== Macaca mulatta SCRN1, Secernin-1 isoform a ==

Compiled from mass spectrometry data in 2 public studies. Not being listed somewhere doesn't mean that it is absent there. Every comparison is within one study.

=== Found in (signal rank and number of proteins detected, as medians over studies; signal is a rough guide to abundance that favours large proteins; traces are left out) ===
- hippocampus [#390 of 5800 (1 study)]
- hypothalamus [#420 of 6100 (1 study)]
- supramarginal gyrus [#450 of 6200 (1 study)]
- superior temporal gyrus [#480 of 6000 (1 study)]
- frontal pole [#670 of 6000 (1 study)]
- primary visual cortex [#350 of 1200 (1 study)]
- entorhinal cortex [#370 of 1300 (1 study)]
- carotid artery [#760 of 4500 (1 study)]
- dorsolateral prefrontal cortex [#400 of 1100 (1 study)]
- aortic arch [#870 of 4800 (1 study)]
- adrenal gland [#1500 of 7100 (1 study)]
- femoral artery [#1100 of 3500 (1 study)]
- pituitary gland [#1600 of 7200 (1 study)]
- uterus [#1500 of 4800 (1 study)]
- fallopian tube [#1800 of 6400 (1 study)]
- lung [#2300 of 6200 (1 study)]
- kidney [#2300 of 5900 (1 study)]
- stomach [#2500 of 6600 (1 study)]
- femoral vein [#1800 of 3300 (1 study)]
- pancreas [#2500 of 5300 (1 study)]
- cecum [#2800 of 6500 (1 study)]
- duodenum [#2700 of 5900 (1 study)]
- ovary [#2400 of 4400 (1 study)]
- thyroid gland [#2600 of 5000 (1 study)]
- skin of back [#2700 of 5300 (1 study)]
- ileocecum [#2800 of 5300 (1 study)]